TPPP3 (Tubulin polymerization promoting protein family member 3), Gallus gallus [E1BR14]

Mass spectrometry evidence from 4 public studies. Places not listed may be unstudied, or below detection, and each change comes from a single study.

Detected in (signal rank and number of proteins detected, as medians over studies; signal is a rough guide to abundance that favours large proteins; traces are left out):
• brain [#840 of 6300 (1 study)]
• skeletal muscle [#560 of 1000 (1 study)]
• midbrain [#2700 of 5800 (1 study)]
• bursa of Fabricius (Gallus gallus with Reticuloendotheliosis virus) [#3000 of 5600 (1 study)]